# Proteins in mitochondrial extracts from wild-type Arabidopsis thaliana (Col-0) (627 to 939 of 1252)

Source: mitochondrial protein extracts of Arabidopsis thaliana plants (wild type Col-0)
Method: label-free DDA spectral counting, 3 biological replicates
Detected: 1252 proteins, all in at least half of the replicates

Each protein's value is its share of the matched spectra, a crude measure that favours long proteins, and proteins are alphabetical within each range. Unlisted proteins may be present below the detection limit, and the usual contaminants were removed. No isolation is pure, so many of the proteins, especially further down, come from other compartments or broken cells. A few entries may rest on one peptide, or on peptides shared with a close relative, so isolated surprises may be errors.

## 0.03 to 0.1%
Gene	Protein id	Name	Annotated in
GSTF8	Q96266	Glutathione S-transferase F8, chloroplastic	plastid and chloroplast
PHS1	Q9LIB2	Alpha-glucan phosphorylase 1	plastid and chloroplast
RPS19	P39697	Small ribosomal subunit protein uS19m	mitochondrion

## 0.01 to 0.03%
Gene	Accession	Protein name	Annotated in
AAC3	O49447	ADP,ATP carrier protein 3, mitochondrial	mitochondrion
ACLB-1/ACLB-2	Q9C522	ATP-citrate synthase beta chain protein 1	cytoplasm and cytosol
ACP1	P11829	Acyl carrier protein 1, chloroplastic	plastid and chloroplast
ACP2/ACP3	P25701	Acyl carrier protein 2, chloroplastic	plastid and chloroplast
ACX1	O65202	Peroxisomal acyl-coenzyme A oxidase 1	peroxisome
ACX3	P0CZ23	Acyl-coenzyme A oxidase 3, peroxisomal	peroxisome
ACX4	Q96329	Acyl-coenzyme A oxidase 4, peroxisomal	glyoxysome and peroxisome
ADF3	Q9ZSK4	Actin-depolymerizing factor 3	cytoplasm and cytoskeleton
ADH2	Q96533	Alcohol dehydrogenase class-3	cytoplasm
AGT3	Q94AL9	Alanine--glyoxylate aminotransferase 2 homolog 2, mitochondrial	mitochondrion
AHASS1	Q93YZ7	Acetolactate synthase small subunit 1, chloroplastic	plastid and chloroplast
ALATS	P36428	Alanine--tRNA ligase	mitochondrion and cytoplasm
ALDH3F1	Q70E96	Aldehyde dehydrogenase family 3 member F1	
ALS	P17597	Acetolactate synthase, chloroplastic	plastid and chloroplast
APS1	Q9LIK9	ATP sulfurylase 1, chloroplastic	plastid and chloroplast
ARGAH1	P46637	Arginase 1, mitochondrial	mitochondrion
ASP3	P46644	Aspartate aminotransferase 3, chloroplastic	plastid and chloroplast
At1g04900	AT1G04900	Protein of unknown function (DUF185)	
At1g05430	AT1G05430	unknown protein	
AT1G06460.1	AT1G06460.1	alpha-crystallin domain 32.1, Symb...	
At1g09310	AT1G09310	Protein of unknown function, DUF538	
At1g14620	AT1G14620	decoy, Symbols: DECOY	
At1g21440	AT1G21440	Phosphoenolpyruvate carboxylase fa...	
At1g22410	AT1G22410	Class-II DAHP synthetase family pr...	
At1g24610	AT1G24610	Rubisco methyltransferase family p...	
At1g28510	AT1G28510	Optic atrophy 3 protein (OPA3)	
AT1G29350	AT1G29350	Kinase-related protein of unknown ...	
At1g30680	B5X582	Twinkle homolog protein, chloroplastic/mitochondrial	plastid and chloroplast
At1g32060	P25697	Phosphoribulokinase, chloroplastic	plastid and chloroplast
At1g48200	AT1G48200	unknown protein	
At1g53460	AT1G53460	unknown protein	
AT1G56050.1	AT1G56050.1	GTP-binding protein-related	
At1g62010	AT1G62010	Mitochondrial transcription termin...	
AT1G62085.1	AT1G62085.1	Mitochondrial transcription termin...	
At1g72170	AT1G72170	Domain of unknown function (DUF543)	
At1g73230	Q9CAT7	Nascent polypeptide-associated complex subunit beta	
At1g75210	AT1G75210	HAD-superfamily hydrolase, subfami...	
At1g76060	AT1G76060	LYR family of Fe/S cluster biogene...	
At1g76280	Q9SGQ6	Pentatricopeptide repeat-containing protein At1g76280	
At1g79390	AT1G79390	unknown protein	
At2g02050	Q9SKC9	NADH dehydrogenase [ubiquinone] 1 beta subcomplex subunit 7	mitochondrion
At2g03690	Q9ZPR0	Ubiquinone biosynthesis protein COQ4 homolog, mitochondrial	mitochondrion
AT2G07725.1-ATMG00210.1	AT2G07725.1-ATMG00210.1	Ribosomal L5P family p...	
AT2G16930	AT2G16930	Ribosomal protein L27 family protein	
At2g20940	AT2G20940	Protein of unknown function (DUF1279)	
At2g25830	O82314	Probable transcriptional regulatory protein At2g25830	
At2g31340	AT2G31340	embryo defective 1381, Symbols: em...	
At2g33600	AT2G33600	NAD(P)-binding Rossmann-fold super...	
At2g35900	AT2G35900	unknown protein	
At2g39270	Q84JF7	Probable adenylate kinase 6, chloroplastic	plastid and chloroplast
At2g40090	O04212	Putative ABC1 protein At2g40090	
At2g40600	AT2G40600	appr-1-p processing enzyme family ...	
At2g43780	AT2G43780	unknown protein	
At2g45300	P05466	3-phosphoshikimate 1-carboxyvinyltransferase, chloroplastic	plastid and chloroplast
At2g47380	O22912	Probable cytochrome c oxidase subunit 5C-1	mitochondrion
AT3G01740.1	AT3G01740.1	Mitochondrial ribosomal protein L37	
At3g04950	AT3G04950	unknown protein	
At3g06040	AT3G06040	Ribosomal protein L12/ ATP-depende...	
AT3G07060.1	AT3G07060.1	NHL domain-containing protein, Sym...	
At3g08610	Q9C9Z5	NADH dehydrogenase [ubiquinone] 1 alpha subcomplex subunit 1	mitochondrion
At3g11710	Q9ZPI1	Lysine--tRNA ligase, cytoplasmic	cytoplasm and cytosol
At3g12390/At5g13850	Q9LHG9	Nascent polypeptide-associated complex subunit alpha-like protein 1	
At3g12800	Q9LTV6	Peroxisomal 2,4-dienoyl-CoA reductase [(3E)-enoyl-CoA-producing]	peroxisome
At3g18410	Q94C12	NADH dehydrogenase [ubiquinone] 1 beta subcomplex subunit 10-B	mitochondrion
At3g18580	AT3G18580	Nucleic acid-binding, OB-fold-like...	
At3g18760	AT3G18760	Translation elongation factor EF1...	
At3g19508	Q1G3M2	LYR motif-containing protein At3g19508	
At3g24570	AT3G24570	Peroxisomal membrane 22 kDa (Mpv17...	
At3g26360	AT3G26360	Ribosomal protein S21 family protein	
At3g51010	AT3G51010	unknown protein	
At3g51100	AT3G51100	unknown protein	
At3g52570	AT3G52570	alpha/beta-Hydrolases superfamily ...	
At3g55605	AT3G55605	Mitochondrial glycoprotein family ...	
At3g56130	AT3G56130	biotin/lipoyl attachment domain-co...	
At3g56460	AT3G56460	GroES-like zinc-binding alcohol de...	
At3g59980	AT3G59980	Nucleic acid-binding, OB-fold-like...	
At3g60510	Q5XF59	3-hydroxyisobutyryl-CoA hydrolase-like protein 1, mitochondrial	mitochondrion
At3g62450	AT3G62450	unknown protein	
At3g62810	AT3G62810	complex 1 family protein / LVR fam...	
AT3G63160.1	AT3G63160.1	unknown protein	
At4g01990	Q93WC5	Pentatricopeptide repeat-containing protein At4g01990, mitochondrial	mitochondrion
At4g02820	Q9SY07	Pentatricopeptide repeat-containing protein At4g02820, mitochondrial	mitochondrion
At4g04180	AT4G04180	P-loop containing nucleoside triph...	
At4g08280	AT4G08280	Thioredoxin superfamily protein	
At4g10480	Q9SZY1	Nascent polypeptide-associated complex subunit alpha-like protein 4	
At4g11060	Q84J78	Single-stranded DNA-binding protein, mitochondrial	mitochondrion
At4g12340	AT4G12340	copper ion binding	
At4g14145	AT4G14145	unknown protein	
At4g16580	Q9SUK9	Probable protein phosphatase 2C 55	
AT4G17010.1	AT4G17010.1	unknown protein	
At4g21105	AT4G21105	cytochrome-c oxidases	
At4g22000	AT4G22000	unknown protein	
At4g22670	Q93YR3	FAM10 family protein At4g22670	
At4g25315	AT4G25315	Expressed protein	
At4g26210	AT4G26210	Mitochondrial ATP synthase subunit...	
At4g26620	AT4G26620	Sucrase/ferredoxin-like family pro...	
At4g28440	O49453	Uncharacterized protein At4g28440	
At4g29120	Q9SZE1	Probable 3-hydroxyisobutyrate dehydrogenase-like 1, mitochondrial	mitochondrion
At4g30490	AT4G30490	AFG1-like ATPase family protein	
At4g31460	AT4G31460	Ribosomal L28 family	
At4g32260	AT4G32260	ATPase, F0 complex, subunit B/B', ...	
At4g37660	AT4G37660	Ribosomal protein L12/ ATP-depende...	
At4g38150	Q9SZL5	Pentatricopeptide repeat-containing protein At4g38150	
At5g02130	AT5G02130	Tetratricopeptide repeat (TPR)-lik...	
At5g02240	Q94EG6	Uncharacterized protein At5g02240	
At5g03370	AT5G03370	acylphosphatase family	
At5g09270	AT5G09270	unknown protein	
At5g09450	Q94B59	Pentatricopeptide repeat-containing protein At5g09450, mitochondrial	mitochondrion
At5g14105	AT5G14105	unknown protein	
At5g18800	Q8LGE7	NADH dehydrogenase [ubiquinone] 1 alpha subcomplex subunit 8-B	mitochondrion
At5g27395	AT5G27395	Mitochondrial inner membrane trans...	
At5g28840	Q93VR3	GDP-mannose 3,5-epimerase	
AT5G40660.1	AT5G40660.1	ATP12 protein-related	
At5g49210	AT5G49210	unknown protein	
At5g51220	AT5G51220	ubiquinol-cytochrome C chaperone f...	
AT5G52370	AT5G52370	unknown protein	
At5g56730	Q9FJT9	Zinc protease PQQL-like	
At5g58370	AT5G58370	P-loop containing nucleoside triph...	
At5g63000	AT5G63000	Mitochondrial import inner membran...	
ATCG00830.1-ATCG01310.1	ATCG00830.1-ATCG01310.1	ribosomal protein L2, ...	
ATI1	O82775	ATG8-interacting protein 1	endoplasmic reticulum and membrane
ATPC1	Q01908	ATP synthase gamma chain 1, chloroplastic	plastid and chloroplast
atpF	P56759	ATP synthase subunit b, chloroplastic	plastid and chloroplast
ATX1	Q94BT9	Copper transport protein ATX1	cytoplasm and cytosol
BCAT1	Q93Y32	Branched-chain-amino-acid aminotransferase 1, mitochondrial	mitochondrion
BIO3-BIO1	B0F481	Bifunctional dethiobiotin synthetase/7,8-diamino-pelargonic acid aminotransferase, mitochondrial	mitochondrion
BOLA1	Q682I1	Protein BOLA1, chloroplastic	plastid and chloroplast
BTF3	Q9SMW7	Basic transcription factor 3	
CAD9	P42734	Probable cinnamyl alcohol dehydrogenase 9	
CCT8	Q94K05	T-complex protein 1 subunit theta	cytoplasm
CHLP	Q9CA67	Geranylgeranyl diphosphate reductase, chloroplastic	plastid and chloroplast
CLPB4	Q8VYJ7	Chaperone protein ClpB4, mitochondrial	mitochondrion
CLPP5	Q9S834	ATP-dependent Clp protease proteolytic subunit 5, chloroplastic	plastid and chloroplast
CLPR4	Q8LB10	ATP-dependent Clp protease proteolytic subunit-related protein 4, chloroplastic	plastid and chloroplast
CLPX2	F4K7F6	CLP protease regulatory subunit CLPX2, mitochondrial	mitochondrion
CNX1	P29402	Calnexin homolog 1	endoplasmic reticulum
CP12-1	O22914	Calvin cycle protein CP12-1, chloroplastic	plastid and chloroplast
CP29A	Q43349	29 kDa ribonucleoprotein, chloroplastic	plastid and chloroplast
CRT1	O04151	Calreticulin-1	endoplasmic reticulum
CSD1	P24704	Superoxide dismutase [Cu-Zn] 1	cytoplasm and cytosol
CSY2	Q9LXS6	Citrate synthase 2, peroxisomal	peroxisome
CYP18-4	Q42406	Peptidyl-prolyl cis-trans isomerase CYP18-4	cytoplasm
CYP20-3	P34791	Peptidyl-prolyl cis-trans isomerase CYP20-3, chloroplastic	plastid and chloroplast
CYTC-2	Q9T0G2	Cytochrome c-2	mitochondrion
DGS1	Q8GUK1	Protein DGS1, mitochondrial	mitochondrion
DHAPRD	Q9SCX9	Glycerol-3-phosphate dehydrogenase [NAD(+)] 1, chloroplastic	plastid and chloroplast
DRT112	P42699	Plastocyanin major isoform, chloroplastic	plastid and chloroplast
EBP1	Q96327	ERBB-3 BINDING PROTEIN 1	nucleus
EDD1	Q8L785	Glycine--tRNA ligase, chloroplastic/mitochondrial 2	plastid and chloroplast
EMB1027	O23247	Arginine--tRNA ligase, chloroplastic/mitochondrial	plastid and chloroplast
EMB2768	Q9M876	Tyrosine--tRNA ligase, chloroplastic/mitochondrial	plastid and chloroplast
EML	Q9M9H3	Embryogenesis-like protein	nucleus
ESM1	Q9LJG3	GDSL esterase/lipase ESM1	secreted
FAB2	O22832	Stearoyl-[acyl-carrier-protein] 9-desaturase 7, chloroplastic	plastid and chloroplast
FAHD1	Q93ZE5	Oxaloacetate tautomerase FAHD1, mitochondrial	mitochondrion
FAR2	Q08891	Fatty acyl-CoA reductase 2, chloroplastic	plastid and chloroplast
FTSH5	Q9FH02	ATP-dependent zinc metalloprotease FTSH 5, chloroplastic	plastid and chloroplast
GAD2	Q42472	Glutamate decarboxylase 2	
GAPA2	Q9LPW0	Glyceraldehyde-3-phosphate dehydrogenase GAPA2, chloroplastic	plastid and chloroplast
GET3C	Q5XF80	ATPase GET3C	mitochondrion
GLN1-1	Q56WN1	Glutamine synthetase cytosolic isozyme 1-1	cytoplasm
GLY3	Q9C8L4	Persulfide dioxygenase ETHE1 homolog, mitochondrial	mitochondrion
GRF2	Q01525	14-3-3-like protein GF14 omega	nucleus and cytoplasm
GRF3	P42644	14-3-3-like protein GF14 psi	cytoplasm and nucleus
GRF6	P48349	14-3-3-like protein G-BOX factor 14 lambda	nucleus and cell membrane
GRXS12	Q8LBS4	Monothiol glutaredoxin-S12, chloroplastic	plastid and chloroplast
GSA1	P42799	Glutamate-1-semialdehyde 2,1-aminomutase 1, chloroplastic	plastid and chloroplast
GSH1	P46309	Glutamate--cysteine ligase, chloroplastic	plastid and chloroplast
GSTT1	Q9ZRT5	Glutathione S-transferase T1	nucleus and peroxisome
HEMC	Q43316	Porphobilinogen deaminase, chloroplastic	plastid and chloroplast
HMGCL	O81027	Hydroxymethylglutaryl-CoA lyase, mitochondrial	mitochondrion
HSCB	Q8L7K4	Iron-sulfur cluster co-chaperone protein HscB homolog	mitochondrion and cytoplasm
HSP70-3	O65719	Heat shock 70 kDa protein 3	cytoplasm and nucleus
HXK3	Q9LPS1	Hexokinase-3	mitochondrion
IMDH3	Q9SA14	3-isopropylmalate dehydrogenase 3, chloroplastic	plastid and chloroplast
IMP1B	Q84VZ6	Mitochondrial ATP-independent inner membrane protease subunit 2	mitochondrion
IPMS1	Q9LPR4	2-isopropylmalate synthase 1, chloroplastic	plastid and chloroplast
JAL35	O04309	Jacalin-related lectin 35	
KAS	Q8L3X9	3-oxoacyl-[acyl-carrier-protein] synthase, mitochondrial	mitochondrion
KAT5	Q570C8	3-ketoacyl-CoA thiolase 5, peroxisomal	peroxisome
KEA2	O65272	K(+) efflux antiporter 2, chloroplastic	plastid and chloroplast
LACS1	O22898	Long chain acyl-CoA synthetase 1	endoplasmic reticulum
LACS9	Q9CAP8	Long chain acyl-CoA synthetase 9, chloroplastic	plastid and chloroplast
LHCA2	Q9SYW8	Photosystem I chlorophyll a/b-binding protein 2, chloroplastic	plastid and chloroplast
LHCA3	Q9SY97	Photosystem I chlorophyll a/b-binding protein 3-1, chloroplastic	plastid and chloroplast
LHCA4	P27521	Chlorophyll a-b binding protein 4, chloroplastic	plastid and chloroplast
LHCB2.2/LHCB2.1/LHCB2.4	Q9S7J7	Chlorophyll a-b binding protein 2.2, chloroplastic	plastid and chloroplast
LHCB3	Q9S7M0	Chlorophyll a-b binding protein 3, chloroplastic	plastid and chloroplast
LHCB4.2	Q9XF88	Chlorophyll a-b binding protein CP29.2, chloroplastic	plastid and chloroplast
MCU2	Q8VYR0	Calcium uniporter protein 2, mitochondrial	mitochondrion
MDAR1	Q9LFA3	Monodehydroascorbate reductase 1, peroxisomal	peroxisome
METK3	Q9SJL8	S-adenosylmethionine synthase 3	cytoplasm
MFDX2	Q8S904	Adrenodoxin-like protein 2, mitochondrial	mitochondrion
MFP2	Q9ZPI5	Peroxisomal fatty acid beta-oxidation multifunctional protein MFP2	glyoxysome and peroxisome
MIA40	Q8GYJ4	Mitochondrial intermembrane space import and assembly protein 40 homolog	mitochondrion and peroxisome
MIRO2	F4J0W4	Mitochondrial Rho GTPase 2	mitochondrion
MORF1	O49429	Multiple organellar RNA editing factor 1, mitochondrial	mitochondrion
MSL1	Q8VZL4	Mechanosensitive ion channel protein 1, mitochondrial	mitochondrion
MSR4	P54150	Peptide methionine sulfoxide reductase A4, chloroplastic	plastid and chloroplast
MTHFR1	Q9SE60	Methylenetetrahydrofolate reductase (NADH) 1	
NIT1	P32961	Nitrilase 1	
NLP3	Q8RUF8	Omega-amidase, chloroplastic	plastid and chloroplast
NQR	Q9LK88	NADPH:quinone oxidoreductase	cell membrane
NTR2	Q39242	Thioredoxin reductase 2	cytoplasm and mitochondrion
OASA1	P47998	Cysteine synthase 1	cytoplasm
OCT1	F4KDA5	Mitochondrial intermediate peptidase, mitochondrial	mitochondrion
ORRM2	Q9FIU6	Organelle RRM domain-containing protein 2, mitochondrial	mitochondrion
OVA1	Q9M2T9	Methionine--tRNA ligase, chloroplastic/mitochondrial	plastid and chloroplast
OVA4	Q8RXE9	Tryptophan--tRNA ligase, chloroplastic/mitochondrial	plastid and chloroplast
OVA5	Q9LJE2	Lysine--tRNA ligase, chloroplastic/mitochondrial	plastid and chloroplast
OVA7	Q8RWT8	Serine--tRNA ligase, chloroplastic/mitochondrial	plastid and chloroplast
OXA1L	Q9SKD3	Mitochondrial inner membrane protein OXA1-like	mitochondrion
PAB2	P42731	Polyadenylate-binding protein 2	cytoplasm and nucleus
PAB8	Q9FXA2	Polyadenylate-binding protein 8	cytoplasm and nucleus
PAT	Q9SIE1	Bifunctional aspartate aminotransferase and glutamate/aspartate-prephenate aminotransferase	plastid and chloroplast
PDIL2-1	O22263	Protein disulfide-isomerase like 2-1	endoplasmic reticulum
PDL2	Q6QJ72	Pterin-4-alpha-carbinolamine dehydratase 2, mitochondrial	mitochondrion
PDX11	O80448	Pyridoxal 5'-phosphate synthase subunit PDX1.1	cytoplasm
petA	P56771	Cytochrome f	plastid and chloroplast
PEX14	Q9FXT6	Peroxisomal membrane protein PEX14	peroxisome
PGM1	O04499	2,3-bisphosphoglycerate-independent phosphoglycerate mutase 1	cytoplasm
PHS2	Q9SD76	Alpha-glucan phosphorylase 2, cytosolic	cytoplasm
PORB	P21218	Protochlorophyllide reductase B, chloroplastic	plastid and chloroplast
POX1	P92983	Proline dehydrogenase 1, mitochondrial	mitochondrion
PRXQ	Q9LU86	Peroxiredoxin Q, chloroplastic	plastid and chloroplast
psaB	P56767	Photosystem I P700 chlorophyll a apoprotein A2	plastid and chloroplast
PSAE1	Q9S831	Photosystem I reaction center subunit IV A, chloroplastic	plastid and chloroplast
PSAE2	Q9S714	Photosystem I reaction center subunit IV B, chloroplastic	plastid and chloroplast
PSAL	Q9SUI4	Photosystem I reaction center subunit XI, chloroplastic	plastid and chloroplast
PSAT2	Q9SHP0	Phosphoserine aminotransferase 2, chloroplastic	plastid and chloroplast
PSBQ2	Q41932	Oxygen-evolving enhancer protein 3-2, chloroplastic	plastid and chloroplast
QCR6-1	Q0WWE3	Cytochrome b-c1 complex subunit 6-1, mitochondrial	mitochondrion
RABD2C/RABD2B	Q9SEH3	Ras-related protein RABD2c	cell membrane and Golgi
RABE1C	P28186	Ras-related protein RABE1c	Golgi and cell membrane
RBG6	Q9FZ84	Small ribosomal subunit protein mS86	mitochondrion
RBG8	Q03251	Glycine-rich RNA-binding protein 8	cytoplasm and nucleus
RBL12	Q9FZ81	RHOMBOID-like protein 12, mitochondrial	mitochondrion
REC1	F4HS99	Protein REDUCED CHLOROPLAST COVERAGE 1	nucleus and cytoplasm
REC2	F4JKH6	Protein REDUCED CHLOROPLAST COVERAGE 2	nucleus and cytoplasm
RH22	Q944S1	DEAD-box ATP-dependent RNA helicase 22	
RHM1	Q9SYM5	Trifunctional UDP-glucose 4,6-dehydratase/UDP-4-keto-6-deoxy-D-glucose 3,5-epimerase/UDP-4-keto-L-rhamnose-reductase RHM1	cytoplasm and cytosol
RPI3	Q9S726	Probable ribose-5-phosphate isomerase 3, chloroplastic	plastid and chloroplast
RPL1	Q9LY66	Large ribosomal subunit protein uL1c	plastid and chloroplast
RPL10A	Q93VT9	Large ribosomal subunit protein uL16z	cytoplasm and nucleus
RPL10AB	P59230	Large ribosomal subunit protein uL1y	
RPL11A	P42795	Large ribosomal subunit protein uL5z	nucleus and cytoplasm
RPL13AB	Q9LRX8	Large ribosomal subunit protein uL13y	
RPL16	Q95747	Large ribosomal subunit protein uL16m	mitochondrion
RPL17A	Q93VI3	Large ribosomal subunit protein uL22z	
RPL22B/RPL22C	Q9M9W1	Large ribosomal subunit protein eL22z	
RPL23AA/RPL23AB	Q8LD46	Large ribosomal subunit protein uL23z	
RPL26A	P51414	Large ribosomal subunit protein uL24z	
RPL27B/RPL27C	Q8LCL3	Large ribosomal subunit protein eL27y	
RPL32A	P49211	Large ribosomal subunit protein eL32z	
RPL34B	Q9FE65	Large ribosomal subunit protein eL34y	
RPL35A	Q9SF53	Large ribosomal subunit protein uL29z	
RPL36B	Q9M352	Large ribosomal subunit protein eL36y	
RPL5A	Q8LBI1	Large ribosomal subunit protein uL18z	cytoplasm and nucleus
RPN10	P55034	26S proteasome non-ATPase regulatory subunit 4 homolog	
RPS10	P42797	Small ribosomal subunit protein uS10m	mitochondrion
RPS15A	Q08112	Small ribosomal subunit protein uS19u	cytoplasm
RPS15AE	Q9M0E0	Small ribosomal subunit protein uS8my	mitochondrion
RPS16A/RPS16C	Q9SK22	Small ribosomal subunit protein uS9z	
RPS16C	Q42340	Small ribosomal subunit protein uS9x	cytoplasm
RPS17A/RPS17B/RPS17C/…	P49205	Small ribosomal subunit protein eS17z	
RPS19C	Q9FNP8	Small ribosomal subunit protein eS19x	
RPS21B	Q9M337	Small ribosomal subunit protein eS21z	
RPS24A	Q9SS17	Small ribosomal subunit protein eS24z	
RPS24B	Q8LC83	Small ribosomal subunit protein eS24y	
RPS25B	Q9SIK2	Small ribosomal subunit protein eS25y	
RPS25E	Q9T029	Small ribosomal subunit protein eS25w	
RPS27A/RPS27B	O64650	Small ribosomal subunit protein eS27z	
RPS3	Q95749	Small ribosomal subunit protein uS3m	mitochondrion
rps5	P93014	Small ribosomal subunit protein uS5c	plastid and chloroplast
RPS6B	P51430	Small ribosomal subunit protein eS6y	
RPS7C	Q8LD03	Small ribosomal subunit protein eS7x	
rps8	P56801	Small ribosomal subunit protein uS8c	plastid and chloroplast
SAM1/SAM2	P23686	S-adenosylmethionine synthase 1	cytoplasm
SAMC1	Q94AG6	S-adenosylmethionine carrier 1, chloroplastic/mitochondrial	mitochondrion and plastid
SAT3	Q39218	Serine acetyltransferase 3, mitochondrial	mitochondrion
SDH7A	Q9C5E8	Succinate dehydrogenase subunit 7A, mitochondrial	mitochondrion
SDH7B	Q3E870	Succinate dehydrogenase subunit 7B, mitochondrial	mitochondrion
SHM3	Q94JQ3	Serine hydroxymethyltransferase 3, chloroplastic	plastid and chloroplast
SLP2	Q944L7	Shewanella-like protein phosphatase 2	cytoplasm and cytosol
SOX	Q9S850	Sulfite oxidase	peroxisome
STR4	Q9M158	Rhodanese-like domain-containing protein 4, chloroplastic	plastid and chloroplast
TCTP1	P31265	Translationally-controlled tumor protein 1	cytoplasm and cytosol
THI1	Q38814	Thiamine thiazole synthase, chloroplastic	plastid and chloroplast
TIM14-1	Q8RV04	Mitochondrial import inner membrane translocase subunit TIM14-1	mitochondrion
TIM21	Q1G3L1	Probable mitochondrial import inner membrane translocase subunit TIM21	mitochondrion
TIM9	Q9XGX9	Mitochondrial import inner membrane translocase subunit TIM9	mitochondrion
TIP1-2	Q41963	Aquaporin TIP1-2	vacuole
TK1B	F4KBF5	Thymidine kinase b	cytoplasm
TL29	P82281	Thylakoid lumenal 29 kDa protein, chloroplastic	plastid and chloroplast
TOM20-4	P82805	Mitochondrial import receptor subunit TOM20-4	mitochondrion
TOM5	Q9SD80	Mitochondrial import receptor subunit TOM5 homolog	mitochondrion
TOM6	Q9XIA7	Mitochondrial import receptor subunit TOM6 homolog	mitochondrion
TOM7-1	Q9ASY8	Mitochondrial import receptor subunit TOM7-1	mitochondrion
TOM9-2	Q9FNC9	Mitochondrial import receptor subunit TOM9-2	mitochondrion
TPT	Q9ZSR7	Triose phosphate/phosphate translocator TPT, chloroplastic	plastid and chloroplast
TRX3	Q42403	Thioredoxin H3	cytoplasm
TRXM2	Q9SEU8	Thioredoxin M2, chloroplastic	plastid and chloroplast
TS1	Q9S7B5	Threonine synthase 1, chloroplastic	plastid and chloroplast
TSN2	Q9FLT0	Ribonuclease TUDOR 2	cytoplasm and perinuclear region
TWN2	P93736	Valine--tRNA ligase, mitochondrial 1	mitochondrion and cytoplasm
TYW1	Q8RXN5	S-adenosyl-L-methionine-dependent tRNA 4-demethylwyosine synthase	
UGP2	Q9M9P3	UTP--glucose-1-phosphate uridylyltransferase 2	cytoplasm
VHA-c2/VHA-c4	P59228	V-type proton ATPase subunit c2	vacuole
VTE3	Q9LY74	2-methyl-6-phytyl-1,4-hydroquinone methyltransferase, chloroplastic	plastid and chloroplast
YchF1	Q9SA73	Obg-like ATPase 1	cytoplasm and cytosol